Lamp1, Lysosome-associated membrane glycoprotein 5, Drosophila melanogaster

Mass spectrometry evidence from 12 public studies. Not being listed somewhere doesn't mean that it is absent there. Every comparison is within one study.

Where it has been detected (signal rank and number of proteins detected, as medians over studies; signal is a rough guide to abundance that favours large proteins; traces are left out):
• midgut: no. 390 of 2400 (1 study)
• flight muscle: no. 1000 of 2200 (1 study)
• male accessory gland: no. 940 of 1500 (1 study)
• head: no. 1900 of 5500 (2 studies, 1100 to 2800)
• testis: no. 2100 of 5700 (1 study)

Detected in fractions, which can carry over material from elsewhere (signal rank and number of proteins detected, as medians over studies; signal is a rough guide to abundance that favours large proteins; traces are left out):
• S2 cells, lipid droplets: no. 310 of 4100 (1 study)
• L2-4 cells, membranes: no. 610 of 3900 (1 study)

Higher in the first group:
• POLγ exonuclease-deficient mtDNA mutator vs tamas wild-type control, in fat body of third instar Drosophila melanogaster larvae: 2.8-fold (n=4)
• Lsp2 knockdown vs control, in Drosophila melanogaster prepupae: 1.9-fold (n=6)

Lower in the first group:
• P. entomophila infection (6 h) vs uninfected, in dissected guts of adult male Drosophila melanogaster: 1.7-fold (n=5)
• P. entomophila infection (16 h) vs uninfected, in dissected guts of adult male Drosophila melanogaster: 2.5-fold (n=5)
• P. entomophila infection (16 h) vs uninfected, in dissected guts of adult female Drosophila melanogaster: 3.8-fold (n=5)
• 0 h RPF vs -4 h RPF, in midguts of w1118 Drosophila melanogaster animals: 1.6-fold (n=4)

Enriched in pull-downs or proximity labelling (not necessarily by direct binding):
• Golgi Mgat2-TurboID vs cytosolic V5-TurboID labeling, in NeutrAvidin pull-downs of biotinylated proteins from fat body of Drosophila melanogaster larvae 6 h after wing imaginal disc ablation: 81-fold (n=3)
• ER BirA*G3-ER vs cytosolic V5-TurboID labeling, in NeutrAvidin pull-downs of biotinylated proteins from fat body of Drosophila melanogaster larvae 6 h after wing imaginal disc ablation: 12-fold (n=3)
• Golgi Mgat2-TurboID vs lacZ without TurboID, in NeutrAvidin pull-downs of biotinylated proteins from fat body of Drosophila melanogaster larvae 0 h after wing imaginal disc ablation: quantified only in Golgi Mgat2-TurboID (n=3)
• Golgi Mgat2-TurboID vs lacZ without TurboID, in NeutrAvidin pull-downs of biotinylated proteins from fat body of non-ablated Drosophila melanogaster larvae, sampled at the 6 h time point: quantified only in Golgi Mgat2-TurboID (n=3)